== Chlamydomonas reinhardtii CHLRE_12g508750v5 – Chlorophyll a-b binding protein, chloroplastic ==

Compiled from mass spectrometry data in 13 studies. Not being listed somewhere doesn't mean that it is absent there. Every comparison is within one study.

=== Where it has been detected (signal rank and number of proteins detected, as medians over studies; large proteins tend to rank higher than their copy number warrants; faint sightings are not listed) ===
  cultured cells; rank 170 of 2600 (11 studies, middle half 130 to 400)

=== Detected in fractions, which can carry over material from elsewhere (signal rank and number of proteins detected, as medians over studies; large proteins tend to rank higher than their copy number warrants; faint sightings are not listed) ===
  cultured cells, thylakoids; rank 40 of 2200 (1 study)
  thylakoids, BN-PAGE gel region; rank 200 of 820 (1 study)
  cultured cells, membranes; rank 410 of 1800 (1 study)